Title: GLYMA_08G046600 Prefoldin subunit 6 in Glycine max

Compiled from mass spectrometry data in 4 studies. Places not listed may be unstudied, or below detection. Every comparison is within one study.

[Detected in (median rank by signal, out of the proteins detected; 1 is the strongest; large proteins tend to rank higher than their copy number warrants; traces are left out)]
• radicle  rank 960 of 3100 (1 study)
• leaf  rank 1700 of 7200 (1 study)
• alternative protein food  rank 1400 of 4300 (1 study)
• root  rank 1900 of 5500 (1 study)